== PRKN – E3 ubiquitin-protein ligase parkin in Homo sapiens [O60260] ==

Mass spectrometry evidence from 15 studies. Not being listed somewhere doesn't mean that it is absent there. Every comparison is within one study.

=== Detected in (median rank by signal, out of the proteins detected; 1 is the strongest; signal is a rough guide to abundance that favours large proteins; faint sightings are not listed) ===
soleus muscle — no. 2000 of 3600 (1 study)
left atrium — no. 2700 of 5300 (1 study)
hippocampus — no. 2800 of 5300 (1 study)
myocardium — no. 2900 of 6000 (1 study)
CA1 region of hippocampus — no. 2800 of 5300 (1 study)
right atrium — no. 3000 of 5200 (2 studies, 2700 to 3200)
skeletal muscle — no. 3000 of 5100 (1 study)
entorhinal cortex — no. 3000 of 4800 (1 study)
left ventricle — no. 3500 of 6100 (2 studies, 2600 to 4300)
temporal cortex — no. 3100 of 4800 (2 studies, 3000 to 3200)
heart — no. 3000 of 4400 (1 study)
perirhinal cortex — no. 3200 of 4900 (1 study)
prefrontal cortex — no. 4500 of 8500 (1 study)

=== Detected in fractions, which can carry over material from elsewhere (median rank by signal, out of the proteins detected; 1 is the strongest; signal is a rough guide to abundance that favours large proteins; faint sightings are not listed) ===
angular gyrus, sarkosyl-insoluble fraction — no. 1900 of 7500 (1 study)

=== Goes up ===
10-week cortical organoids differentiated from human induced pluripotent stem cells vs human induced pluripotent stem cells (UCLiOO017-A-1 line) | cortical organoids (IDMA medium) vs undifferentiated iPSCs | quantified only in IDMA organoid (n=3)

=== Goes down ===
human induced pluripotent stem cell-derived retinal pigment epithelium monolayers | 48 h after enzymatic dissociation vs undissociated monolayer | 1.6x (n=3)
in vitro differentiated human SGBS adipocytes | 10 µM TBBPA vs DMSO (8 days) | 2.4x (n=4)
in vitro differentiated human SGBS adipocytes | 10 µM TCBPA vs DMSO (8 days) | 2x (n=4)